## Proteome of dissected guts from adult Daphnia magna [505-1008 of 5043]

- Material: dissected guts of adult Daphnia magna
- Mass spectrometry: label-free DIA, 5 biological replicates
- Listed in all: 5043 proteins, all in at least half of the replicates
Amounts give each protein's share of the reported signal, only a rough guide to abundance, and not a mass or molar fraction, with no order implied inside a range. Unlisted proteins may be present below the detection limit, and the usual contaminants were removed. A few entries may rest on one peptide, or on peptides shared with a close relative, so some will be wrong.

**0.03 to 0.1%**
Gene	Name
APZ42_015116	IST1 homolog
APZ42_020868	Transcription factor ETV6-like protein
APZ42_020965	Ras-related protein Rab-1A

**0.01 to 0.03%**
Gene	Name
APZ42_001127	Uncharacterized protein
APZ42_001429	Putative Calcium-activated chloride channel regulator 1/sw
APZ42_001523	Chitotriosidase-1
APZ42_001700	Moesin/ezrin/radixin 1
APZ42_001998	Putative Trifunctional enzyme subunit alpha
APZ42_002735	Troponin I
APZ42_003182	Uncharacterized protein
APZ42_004418	Transmembrane 9 superfamily member
APZ42_004446	Receptor expression-enhancing protein
APZ42_004663	Nucleosome assembly protein 1 1
APZ42_005070	T-complex protein 1 subunit delta
APZ42_005563	Lysosomal alpha-glucosidase
APZ42_005620	40S ribosomal protein S27a
APZ42_007037	Moesin/ezrin/radixin homolog 1
APZ42_007062	Chitotriosidase-1
APZ42_007219	Putative Aldehyde dehydrogenase 7 family
APZ42_007254	Uncharacterized protein
APZ42_007349	Uncharacterized protein
APZ42_007489	AIG1-type G domain-containing protein
APZ42_008009	Glyco_18 domain-containing protein
APZ42_008228	Calcium/calmodulin-dependent protein kinase kinase
APZ42_008535	Uncharacterized protein
APZ42_008585	ABC transporter, subfamily ABCB/MDR
APZ42_008971	Putative KRAB-A domain-containing protein 2
APZ42_009448	Retrotransposon gag domain-containing protein
APZ42_009527	G domain-containing protein
APZ42_010462	Microsomal signal peptidase 25 kDa subunit
APZ42_010775	Uncharacterized protein
APZ42_010851	Uncharacterized protein
APZ42_010859	Zinc carboxypeptidase A 1
APZ42_010917	Glutamyl-tRNA synthetase
APZ42_010946	Motile sperm domain-containing protein 2
APZ42_010991	Xaa-Pro aminopeptidase
APZ42_011038	CUB domain-containing protein
APZ42_011071	Chitin-binding type-2 domain-containing protein
APZ42_011146	Small nuclear ribonucleoprotein Sm D1
APZ42_011198	Putative Small proline-rich protein 3
APZ42_011330	Obg-like ATPase 1
APZ42_011377	NADH:ubiquinone oxidoreductase NDUFV2/24 kDa subunit
APZ42_011412	T-complex protein 1 subunit gamma
APZ42_011415	Arginase
APZ42_011504	Annexin
APZ42_011577	Lectin, mannose-binding, 1
APZ42_011608	rRNA 2'-O-methyltransferase fibrillarin
APZ42_011609	Coatomer subunit delta
APZ42_011620	Uncharacterized protein
APZ42_011644	Cytochrome b-c1 complex subunit Rieske, mitochondrial
APZ42_011673	Methyltransferase 7A-like protein
APZ42_011691	Uncharacterized protein
APZ42_011710	Fructose-bisphosphatase
APZ42_011850	Elongation factor 1-gamma
APZ42_011884	ALG-2 interacting protein X
APZ42_012083	Adipocyte plasma membrane-associated protein
APZ42_012183	Monocarboxylate transporter 3
APZ42_012273	Hypoxanthine-guanine phosphoribosyltransferase
APZ42_012355	Propanoyl-CoA:carbon dioxide ligase subunit alpha
APZ42_012418	1-acyl-sn-glycerol-3-phosphate acyltransferase delta
APZ42_012432	Pyridoxal kinase
APZ42_012675	Phosphotransferase
APZ42_012809	Putative Serum amyloid A-1 protein
APZ42_012837	Protein argonaute-1
APZ42_012974	Putative T-complex protein 1 subunit theta
APZ42_013012	Proteasome subunit beta
APZ42_013033	H/ACA ribonucleoprotein complex subunit
APZ42_013118	Protocadherin-16/sw-like protein
APZ42_013122	Alanine--glyoxylate aminotransferase
APZ42_013174	Ras-related protein Rab-10
APZ42_013182	UDP-glucuronosyltransferase
APZ42_013309	UV excision repair protein RAD23
APZ42_013353	Lamin-A
APZ42_013371	Putative Sulfotransferase family cytosolic 1B member
APZ42_013392	Putative Hydroxypyruvate isomerase
APZ42_013455	Succinate dehydrogenase [ubiquinone] iron-sulfur subunit, mitochondrial
APZ42_013549	Small nuclear ribonucleoprotein G
APZ42_013553	Eukaryotic peptide chain release factor subunit 1
APZ42_013621	Complex I-B14
APZ42_013661	Serine hydroxymethyltransferase
APZ42_013664	Putative Serine/arginine-rich splicing factor 2
APZ42_013666	Alpha-tocopherol transfer protein
APZ42_013800	Erlin-1
APZ42_013994	Ribonuclease UK114
APZ42_013995	Signal recognition particle 19 kDa protein
APZ42_014000	Peptidase S1 domain-containing protein
APZ42_014108	Allantoate amidinohydrolase
APZ42_014158	Eukaryotic translation initiation factor 4E-binding protein 2
APZ42_014251	Brain protein I3
APZ42_014602	Threonine synthase-like 2
APZ42_014672	Ubiquitin-conjugating enzyme E2-17 kDa
APZ42_014694	6-phosphogluconate dehydrogenase, decarboxylating
APZ42_014699	Seizure 6-like protein
APZ42_014747	Eukaryotic translation initiation factor 3 subunit
APZ42_014756	Regulatory particle triple-A ATPase 6-related protein
APZ42_014759	5-oxoprolinase
APZ42_014852	Juvenile hormone-inducible protein
APZ42_014876	Putative Aminopeptidase N
APZ42_014913	Uncharacterized protein
APZ42_015039	Coatomer subunit beta
APZ42_015082	Flightin-like protein
APZ42_015114	Filamin-B
APZ42_015115	MOSC domain-containing protein
APZ42_015139	Dipeptidyl peptidase 3
APZ42_015152	Zinc finger cchc domain containing-like protein
APZ42_015176	Barrier-to-autointegration factor
APZ42_015249	Adenosine kinase
APZ42_015252	Transmembrane emp24 domain-containing protein eca
APZ42_015377	Aspartate--tRNA ligase, cytoplasmic
APZ42_015378	Transmembrane emp24 domain-containing protein bai
APZ42_015456	Zinc carboxypeptidase A 1
APZ42_015459	Spermidine synthase
APZ42_015494	Dolichyl-diphosphooligosaccharide--protein glycotransferase
APZ42_015650	Nopp140 PB-like protein
APZ42_015740	Eukaryotic translation initiation factor 4H
APZ42_015836	UMP-CMP kinase
APZ42_015859	Lathosterol oxidase
APZ42_015927	MAM domain-containing protein
APZ42_015954	Dehydrogenase/reductase sdr family member
APZ42_015974	ABC transporter, subfamily ABCB/MDR
APZ42_015976	60S ribosomal protein L17
APZ42_016101	3-hydroxyacyl-CoA dehydrogenase type-2
APZ42_016109	Serine/threonine protein kinase
APZ42_016110	Serine threonine-protein kinase
APZ42_016160	Calcium/calmodulin-dependent protein kinase kinase
APZ42_016201	Moesin/ezrin/radixin 1
APZ42_016292	Eukaryotic translation initiation factor 3 subunit C
APZ42_016295	Proteasome subunit alpha type
APZ42_016303	PDZ and LIM domain 2-like protein
APZ42_016393	Seryl-tRNA synthetase
APZ42_016416	Uncharacterized protein
APZ42_016439	Pyruvate dehydrogenase E1 component subunit alpha
APZ42_016440	Pyrroline-5-carboxylate reductase
APZ42_016582	Eukaryotic translation initiation factor 3 subunit F
APZ42_016591	Uncharacterized protein
APZ42_016627	Aluminum tubes protein
APZ42_016747	von Willebrand factor A domain-containing protein 5A
APZ42_016748	Acyl carrier protein
APZ42_016751	Acyl-coenzyme A oxidase
APZ42_016801	Tubulin beta chain
APZ42_016948	Polyprenol reductase
APZ42_016990	ABC transporter
APZ42_017009	RNA helicase
APZ42_017014	Catenin alpha
APZ42_017079	Mitochondrial import receptor subunit TOM40B
APZ42_017082	Signal sequence receptor subunit gamma
APZ42_017097	Peroxiredoxin 1
APZ42_017099	CHK domain-containing protein
APZ42_017100	CHK domain-containing protein
APZ42_017128	Chitin-binding type-2 domain-containing protein
APZ42_017211	Sulfotransferase 1C2
APZ42_017240	Uncharacterized protein
APZ42_017265	Ras-related protein Rab-6A
APZ42_017322	Calcyclin-binding protein
APZ42_017339	6-phosphogluconolactonase
APZ42_017383	Enoyl-CoA hydratase
APZ42_017398	Putative Medium-chain specific acyl-CoA dehydrogenase, mitochondrial
APZ42_017446	Aminoglycoside phosphotransferase domain-containing protein 1
APZ42_017479	Medium-chain specific acyl-CoA dehydrogenase, mitochondrial
APZ42_017595	26S proteasome non-ATPase regulatory subunit 1
APZ42_017608	Trithorax group osa-like protein
APZ42_017796	Succinate--CoA ligase
APZ42_017800	CDGSH iron-sulfur domain-containing protein 1
APZ42_017866	Putative Small glutamine-rich tetratricopeptide repeat-containing protein alpha
APZ42_017868	Steroid dehydrogenase
APZ42_017956	Peptidylprolyl isomerase
APZ42_018016	Peptidase S1 domain-containing protein
APZ42_018034	2-hydroxyacyl-CoA lyase 2
APZ42_018089	Glycine cleavage system P protein
APZ42_018090	Multiplexin
APZ42_018114	Uncharacterized protein
APZ42_018232	Aminopeptidase
APZ42_018389	Cytochrome b-c1 complex subunit 7
APZ42_018443	T-complex protein 1 subunit delta
APZ42_018609	S-adenosylmethionine synthase
APZ42_018625	Phytanoyl-CoA dioxygenase domain-containing protein
APZ42_018742	Alanine--tRNA ligase
APZ42_018743	Far upstream element-binding protein 1
APZ42_018744	ATP synthase subunit e, mitochondrial
APZ42_018780	Glutamine synthetase
APZ42_018782	Acetyltransferase component of pyruvate dehydrogenase complex
APZ42_018793	Putative Peritrophic matrix protein
APZ42_018830	DE-cadherin
APZ42_018877	Trypsin
APZ42_018887	Aamy domain-containing protein
APZ42_018911	Clathrin heavy chain
APZ42_018985	Endoplasmic reticulum transmembrane protein
APZ42_019039	Alpha-type protein kinase domain-containing protein
APZ42_019058	Putative Stress-induced-phosphoprotein 1
APZ42_019059	Glutathione synthetase
APZ42_019190	Chitotriosidase-1
APZ42_019258	Counting factor associated protein D
APZ42_019272	Tropomyosin-1
APZ42_019390	Diadenosine tetraphosphate synthetase
APZ42_019391	ATP-binding cassette sub-family A member
APZ42_019396	Sec31
APZ42_019406	Cytochrome P450 4V2
APZ42_019436	26S Protease regulatory subunit 4
APZ42_019488	Alpha-mannosidase
APZ42_019516	Thioredoxin reductase 2, mitochondrial
APZ42_019568	Cytochrome b-c1 complex subunit 9
APZ42_019723	Oxoglutarate dehydrogenase (succinyl-transferring)
APZ42_019729	Chymotrypsin-like protein
APZ42_019804	Monoglyceride lipase
APZ42_019806	Tyrosine--tRNA ligase
APZ42_019808	Phosphatidylinositol transfer protein alpha
APZ42_019811	V-type proton ATPase subunit a
APZ42_019978	Phosphoenolpyruvate synthase
APZ42_020028	Glutathione s-transferase
APZ42_020053	Putative RNA-binding protein squid
APZ42_020056	Cral/trio domain-containing protein
APZ42_020061	Cral/trio domain-containing protein
APZ42_020066	Alpha-tocopherol transfer protein
APZ42_020152	26S proteasome non-ATPase regulatory subunit 11
APZ42_020219	Uncharacterized protein
APZ42_020403	Acyl-protein thioesterase
APZ42_020417	Drebrin-like protein
APZ42_020438	Aldehyde oxidase
APZ42_020441	Caprin-1
APZ42_020445	Isocitrate dehydrogenase
APZ42_020500	DnaJ subfamily C member 3
APZ42_020553	Lingerer
APZ42_020602	Hsc70-interacting protein 1
APZ42_020656	Phosphatidylinositol transfer protein beta
APZ42_020702	Alpha-mannosidase
APZ42_020708	Glyoxalase domain-containing protein 4
APZ42_020733	Claudin domain-containing protein
APZ42_020734	CCT-epsilon
APZ42_020784	Elongation factor Tu
APZ42_020786	Cytoplasmatic actin
APZ42_020788	AP complex subunit beta
APZ42_020802	Putative Caspase-9
APZ42_020836	Congested trachea protein
APZ42_021009	Alpha-amylase
APZ42_021010	Membrane-associated progesterone receptor component 2
APZ42_021011	Alpha-amylase
APZ42_021133	Phospholipid-transporting ATPase
APZ42_021242	Phosphotransferase
APZ42_021342	Filamin-B
APZ42_021384	NADH-ubiquinone oxidoreductase 75 kDa subunit, mitochondrial
APZ42_021394	Lysosomal alpha-glucosidase
APZ42_021439	Solute carrier family
APZ42_021522	Putative Epoxide hydralase EPH1 protein
APZ42_021539	cAMP-dependent protein kinase type I regulatory subunit
APZ42_021540	Calcium-binding mitochondrial carrier protein Aralar1
APZ42_021610	Protein kinase C
APZ42_021612	ZM domain-containing protein
APZ42_021626	CUGBP ELAV family member 2
APZ42_021634	RNA-binding protein 1
APZ42_021635	Proteasome subunit alpha type
APZ42_021682	EH domain-containing protein 2
APZ42_021683	Putative RNA-binding protein 1
APZ42_021690	Guanine nucleotide binding protein, q polypeptide
APZ42_021753	Membrane glycoprotein lig-1
APZ42_021769	Uncharacterized protein
APZ42_021841	Ras-related protein Rab-7a
APZ42_021874	Nuclear transport factor
APZ42_021907	Guanine nucleotide binding protein, beta subunit
APZ42_021998	Complex I-15 kDa
APZ42_022054	Leukotriene A-4 hydrolase
APZ42_022114	Elongation factor 1-gamma-like protein
APZ42_022145	Putative Transmembrane protein 214
APZ42_022182	Glycine N-methyltransferase
APZ42_022278	Glutathione transferase
APZ42_022325	Insulin-degrading enzyme
APZ42_022452	Src substrate cortactin
APZ42_022513	Mannanase
APZ42_022516	CUB domain-containing protein
APZ42_022526	Hydroxyacylglutathione hydrolase
APZ42_022617	Peroxisomal n1-acetyl-spermine/spermidine oxidase
APZ42_022678	Eukaryotic translation initiation factor 3 subunit G
APZ42_022727	Nucleolar kke/d repeat protein
APZ42_022730	NADH dehydrogenase [ubiquinone] iron-sulfur protein 8, mitochondrial
APZ42_022749	Chromobox protein 5-like protein
APZ42_022760	RNA (guanine-9-)-methyltransferase domain-containing protein 1
APZ42_022784	Proteasome subunit alpha type
APZ42_022794	Peroxisomal N(1)-acetyl-spermine/spermidine oxidase
APZ42_022849	Apoptosis-inducing factor 1
APZ42_022851	Serine/threonine-protein phosphatase
APZ42_022853	Calumenin-B
APZ42_022909	Glucose-6-phosphate 1-dehydrogenase
APZ42_022928	Eukaryotic translation initiation factor 3 subunit I
APZ42_023120	Coatomer subunit alpha
APZ42_023165	ROP protein
APZ42_023261	small monomeric GTPase
APZ42_023326	Hsp90 chaperone protein kinase-targeting subunit
APZ42_023438	Ubiquitin-conjugating enzyme E2 N
APZ42_023529	eIF-4F 25 kDa subunit
APZ42_023582	Protein SSUH2
APZ42_023641	Macrophage migration inhibitory factor protein
APZ42_023672	PWWP domain-containing protein
APZ42_023676	Armadillo segment polarity protein
APZ42_023678	Apoptosis-inducing factor 3
APZ42_023701	Uncharacterized protein
APZ42_023702	Gal_mutarotas_2 domain-containing protein
APZ42_023703	Fumarate hydratase
APZ42_023706	AMP deaminase
APZ42_023743	5'-nucleotidase domain-containing protein 4
APZ42_023760	Putative Glutathione S-transferase theta-1
APZ42_023794	Putative Venom allergen
APZ42_023900	Cathepsin C
APZ42_023911	Copine-8
APZ42_024013	Dehydrogenase/reductase SDR family member on chromosome X
APZ42_024054	Inactive dipeptidyl peptidase 10
APZ42_024197	Ras-related protein Rab-5C
APZ42_024252	CTP:phosphoethanolamine cytidylyltransferase
APZ42_024300	RNA helicase
APZ42_024423	Peptide transporter family 1
APZ42_024450	26S protease regulatory subunit 6A
APZ42_024489	Eukaryotic translation initiation factor 3 subunit D
APZ42_024491	Propionyl-CoA carboxylase beta chain, mitochondrial
APZ42_024537	(S)-3-amino-2-methylpropionate transaminase
APZ42_024577	UDP-glucose:glycoprotein glucosyltransferase
APZ42_024656	Acyl-CoA dehydrogenase family member 9, mitochondrial
APZ42_024670	Transforming protein RhoA
APZ42_024676	Endo-beta-1,4-mannanase
APZ42_024772	Putative Z band alternatively spliced PDZ-motif protein
APZ42_024858	Ribokinase
APZ42_024866	Chitin-binding type-4 domain-containing protein
APZ42_024918	Adenosine deaminase
APZ42_025174	Citrate hydro-lyase
APZ42_025210	Coatomer subunit zeta
APZ42_025269	SAP domain-containing ribonucleoprotein
APZ42_025392	Myosin regulatory light chain
APZ42_025432	Pyruvate carboxylase
APZ42_025797	GlcNAc kinase
APZ42_025850	Phosphoethanolamine N-methyltransferase
APZ42_025923	Putative Lysosome-associated membrane glycoprotein 1
APZ42_025954	Guanine nucleotide binding protein, beta subunit
APZ42_025987	Multifunctional fusion protein
APZ42_026035	Charged multivesicular body protein 2A
APZ42_026128	Prefoldin subunit 1
APZ42_026151	Phosphoenolpyruvate synthase
APZ42_026236	Ras-related C3 botulinum toxin substrate
APZ42_026380	Proteasome subunit beta
APZ42_026382	Kynurenine--oxoglutarate transaminase 3
APZ42_026612	Amine oxidase
APZ42_026728	Threonyl-tRNA synthetase
APZ42_026806	Peroxisomal carnitine O-octanoyltransferase
APZ42_026897	Pyruvate dehydrogenase E1 component subunit beta
APZ42_026943	Aldehyde dehydrogenase (NAD(+))
APZ42_027051	Uncharacterized protein
APZ42_027073	Glycine cleavage system H protein
APZ42_027183	Cytochrome c1
APZ42_027244	Gamma-adducin
APZ42_027246	Saccharopine dehydrogenase oxidoreductase
APZ42_027256	Sphingomyelin phosphodiesterase
APZ42_027257	Hu li tai shao-like protein
APZ42_027293	Histidine--tRNA ligase
APZ42_027341	Stimulator of interferon genes protein
APZ42_027414	ATPase inhibitor, mitochondrial
APZ42_027416	26S proteasome regulatory subunit RPN11
APZ42_027417	Estradiol 17-beta-dehydrogenase
APZ42_027511	Deltameth_res domain-containing protein
APZ42_027630	Putative Cytochrome P450 6a19
APZ42_027867	Eukaryotic translation initiation factor 4C
APZ42_028069	26S proteasome regulatory subunit 7
APZ42_028075	Long-chain fatty acid transport protein 1
APZ42_028078	Putative Na/H exchange regulatory cofactor NHE-RF1
APZ42_028089	GCS light chain
APZ42_028140	Dehydrogenase/reductase SDR family member 4
APZ42_028194	Prolyl endopeptidase
APZ42_028196	Carboxylic ester hydrolase
APZ42_028281	Nucleolar protein 58
APZ42_028345	Complex I-B22
APZ42_028346	Isocitrate dehydrogenase
APZ42_028384	Importin subunit beta
APZ42_028518	Carboxylic ester hydrolase
APZ42_028524	cellulose 1,4-beta-cellobiosidase (non-reducing end)
APZ42_028567	Glucosidase 2 subunit beta
APZ42_028575	Flotillin-2
APZ42_028629	glutamate carboxypeptidase II
APZ42_028632	Putative Chitinase 3
APZ42_028673	Lysosomal aspartic Protease
APZ42_028677	BTB domain-containing protein
APZ42_028734	Uncharacterized protein
APZ42_028736	Alcohol dehydrogenase class
APZ42_028752	DUF4789 domain-containing protein
APZ42_028783	Soldier-specific protein-1
APZ42_028864	Complex I-B15
APZ42_028879	Uncharacterized protein
APZ42_028940	Lambda-crystallin
APZ42_028942	Complex I-B12
APZ42_029056	Ubiquilin-2
APZ42_029134	Heterogeneous nuclear ribonucleoprotein D
APZ42_029379	Probable methylmalonate-semialdehyde dehydrogenase [acylating], mitochondrial
APZ42_029418	Cuticular protein
APZ42_029449	Gliomedin-like protein
APZ42_029468	WW domain-containing oxidoreductase
APZ42_029470	Carbonyl reductase
APZ42_029504	Twinfilin
APZ42_029559	Electron transfer flavoprotein subunit alpha
APZ42_029563	Endoplasmic reticulum resident protein
APZ42_029600	Class b scavenger receptor cd36 domain
APZ42_029716	Annexin
APZ42_029884	Coronin
APZ42_029977	Troponin I
APZ42_030042	Serine/threonine-protein phosphatase 2A 65 kDa regulatory subunit A alpha
APZ42_030077	Epidermal growth factor receptor kinase substrate 8 2-like protein
APZ42_030079	Aminomethyltransferase
APZ42_030255	Integrin beta
APZ42_030257	H/ACA ribonucleoprotein complex subunit
APZ42_030438	Maltase A6
APZ42_030472	RNA helicase
APZ42_030508	26S Protease regulatory subunit 6B
APZ42_030519	Dehydrogenase/reductase SDR family member
APZ42_030555	NADH dehydrogenase [ubiquinone] 1 beta subcomplex subunit 10
APZ42_030563	Protein transport protein SEC23
APZ42_030568	Lipoxygenase-like protein
APZ42_030615	Apolipophorins
APZ42_030618	Hypoxia up-regulated protein 1
APZ42_030656	C-type lectin domain-containing protein
APZ42_030803	DOMON domain-containing protein
APZ42_030839	S-(hydroxymethyl)glutathione dehydrogenase
APZ42_030890	Gamma-glutamyl transpeptidase
APZ42_030945	Gamma-cystathionase
APZ42_031015	Sex lethal
APZ42_031016	ATP-binding cassette sub-family D member 2
APZ42_031065	Chitotriosidase-1
APZ42_031208	FGGY carbohydrate kinase domain-containing protein
APZ42_031391	S-phase kinase-associated protein
APZ42_031427	Phosphoenolpyruvate carboxykinase (GTP)
APZ42_031488	Extra bases protein
APZ42_031545	26S proteasome non-ATPase regulatory subunit 2
APZ42_031583	Aldehyde dehydrogenase
APZ42_031663	Putative Collagen alpha-1(XXVII) chain
APZ42_031729	Putative Acidic leucine-rich nuclear phosphoprotein 32 family member A
APZ42_031915	Alpha-N-acetylglucosaminidase
APZ42_031946	Cathepsin F
APZ42_032023	Carboxypeptidase A1
APZ42_032134	Pre-mRNA-processing factor
APZ42_032143	Epidermal retinol dehydrogenase 2
APZ42_032178	Fasciclin-1 fasciclin i fas i fcn-like protein
APZ42_032179	Neutral ceramidase
APZ42_032180	Uncharacterized protein
APZ42_032186	Neutral ceramidase
APZ42_032224	Complex I-MWFE
APZ42_032226	Annexin
APZ42_032292	Ryanodine receptor
APZ42_032294	Villin-1
APZ42_032337	PDZ and LIM domain protein 3
APZ42_032404	Eukaryotic translation initiation factor 3 subunit A
APZ42_032447	Basigin
APZ42_032509	Complex I-B17
APZ42_032513	Cysteinyl-tRNA synthetase
APZ42_032553	Uncharacterized protein
APZ42_032686	Hemolectin
APZ42_032730	PKS_ER domain-containing protein
APZ42_032739	Sorbitol dehydrogenase
APZ42_032822	Atlastin
APZ42_032859	Vesicle-associated membrane protein-associated protein A
APZ42_033001	Calcium-activated chloride channel regulator 2
APZ42_033109	Uncharacterized protein
APZ42_033262	Signal peptidase complex subunit 3
APZ42_033285	Delta-Delta-dienoyl-CoA isomerase
APZ42_033286	Protein transport protein Sec24C
APZ42_033287	Uncharacterized protein
APZ42_033467	Coatomer subunit gamma
APZ42_033468	Leucyl-tRNA synthetase
APZ42_033476	Microtubule-associated protein RP/EB family member 1
APZ42_033549	Sulfotransferase family cytosolic 1B member
APZ42_033593	Isocitrate dehydrogenase
APZ42_033595	Ubiquitin modifier-activating enzyme 1
APZ42_033654	Unconventional myosin-6
APZ42_033703	Carbonyl reductase
APZ42_033795	Ugt36Ba
APZ42_034120	Uncharacterized protein
APZ42_034121	Lysosomal aspartic protease
APZ42_034123	Acyl-coenzyme A oxidase
APZ42_034307	ATP-binding cassette sub-family G member 4
APZ42_034375	26S Protease regulatory subunit 10B
APZ42_034435	Adenylosuccinate synthetase
APZ42_034450	PDZ domain-containing protein GIPC1
APZ42_034547	ADP ribosylation factor protein
APZ42_034558	Leucine-rich repeat neuronal protein
atp8	ATP synthase protein 8
EIF6	Eukaryotic translation initiation factor 6
EOG090X01FO	Coatomer subunit beta'
EOG090X01UY	Eukaryotic translation initiation factor 3 subunit B
EOG090X027R	NADPH--cytochrome P450 reductase
EOG090X033I	CCT-alpha
EOG090X03QT	Phenylalanyl-tRNA synthetase beta subunit
EOG090X03U0	T-complex protein 1 subunit eta
EOG090X0491	Eukaryotic translation initiation factor 3 subunit E
EOG090X05NZ	NADH dehydrogenase [ubiquinone] 1 alpha subcomplex subunit 10, mitochondrial
EOG090X05RK	Actin-related protein 2/3 complex subunit
EOG090X05V9	26S proteasome non-ATPase regulatory subunit 13
EOG090X06SH	Eukaryotic translation initiation factor 3 subunit H
EOG090X07N7	GATOR complex protein SEC13
EOG090X081J	EOG090X081J
EOG090X08NC	26S proteasome non-ATPase regulatory subunit 4
EOG090X09EZ	EOG090X09EZ
EOG090X09LQ	Proteasome subunit alpha type
EOG090X0AH4	Nuclear migration protein nudC
EOG090X0APE	EOG090X0APE
EOG090X0AUC	EOG090X0AUC
EOG090X0BWZ	Eukaryotic translation initiation factor 3 subunit K
EOG090X0BXY	NADH dehydrogenase [ubiquinone] iron-sulfur protein 3, mitochondrial
EOG090X0HBC	EOG090X0HBC
EOG090X0I8J	EOG090X0I8J
EOG090X0ILG	EOG090X0ILG
EOG090X0JDB	ATP synthase, delta subunit
EOG090X0NFO	Small nuclear ribonucleoprotein Sm D3
EOG090X0NTN	60S ribosomal protein L44